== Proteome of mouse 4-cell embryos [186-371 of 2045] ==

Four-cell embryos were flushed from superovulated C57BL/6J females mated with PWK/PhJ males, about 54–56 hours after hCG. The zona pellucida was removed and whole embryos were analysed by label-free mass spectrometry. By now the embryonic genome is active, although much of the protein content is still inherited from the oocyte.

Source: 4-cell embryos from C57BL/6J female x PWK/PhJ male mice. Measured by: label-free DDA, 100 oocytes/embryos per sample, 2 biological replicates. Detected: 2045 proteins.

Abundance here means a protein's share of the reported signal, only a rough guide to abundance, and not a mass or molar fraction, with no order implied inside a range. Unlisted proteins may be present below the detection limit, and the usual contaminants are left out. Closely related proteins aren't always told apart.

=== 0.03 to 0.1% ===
Actr3; Adk; Adprh; Afg3l2; Ahcy; Ahsa1; Ak2; Ak4; Akr7a2; Arf1/Arf3; Arf5; Arl8b; Atg16l1; Atox1; Atp2a2.
Atp6v1a; Atp6v1b2; Cisd1; Copa; Copb1; Cops2; Cops3; Cops5; Cops6; Cops7a; Cox4i1; Cs; Cse1l; Ctps1; Cul4b.
Cyb5r3; Daglb; Dcp1a; Dlat; Dnaja4; Dnm1l; Dppa5a; Dstn; Dynll2; Edc4; Eef1b; Eef1d; Eef1g; Eif2s2; Eprs1.
Fahd2a; Fbp1; Fbxw15; Fh; Galm; Gatd3; Ggct; Glrx; Gnpda2; Gps1; Gstt2; H4c1; Hadha; Hint1; Hsd17b4.
Hyou1; Idh3a; Ipo8; Jpt2; Kbtbd8; Map4; Mdh1; Mgst3; Mthfd1; Myh11; Myl6; Naca; Nasp; Ncl; Nipsnap2.
Nlrp4b; Nlrp9a; Nsfl1c; Pacsin2; Pafah1b1; Pcbp1; Pdcd5; Pgs1; Phb1; Phb2; Pitrm1; Pls1; Ppa1; Ppib; Ppp2r1a.
Pycr3; Rab21; Rab3gap1; Rab6a; Rad23b; Rars1; Rfc4; Rgn; Rhpn2; Rnf114; Rpe; Rpn1; Rpn2; Stoml2; Tacc3.
Tmem14c; Tomm34; Tpi1; Tsc22d1; Tuba4a; Tubb6; Txndc5; Ubqln1; Uchl3/Uchl4; Upp1; Uso1; Usp5; Vat1; Vdac1; Vdac2.
Wdr12; Ywhab; Ywhah.

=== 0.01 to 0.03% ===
Acsl1; Aifm1; Alpg; Atl1; Atl3; Atp2c1; C1qbp; Ccdc6; Ckap5; Copb2; Cops8; Cpt2; Ddx3x/D1Pas1; Ddx6; Dnajc7; Dynll1; Eif2s1; Eif2s3x/Eif2s3y; Elob; Fam3c; Gars1; Glmn; Glrx3; Gsta4; Hadhb; Hsd17b10; Hspa4l; Idh1.
Impdh2; Isyna1; Nap1l1; Naxe; Nexn; Npm1; Nutf2; Opa1; Pfdn2; Pfdn5; Pgam1; Polr2d; Prune1; Psma7; Psmd2; Rab1b; Rab3d; Rab3gap2; Rbbp7; Rplp0; Rplp2; Rpsa; Slc25a4; Strn; Sub1; Tcl1a; Tpd52l2; Tpp2.
Ube2g1; Ubr4; Uqcrc1; Uqcrc2; Vac14; Vps35; Xpo1.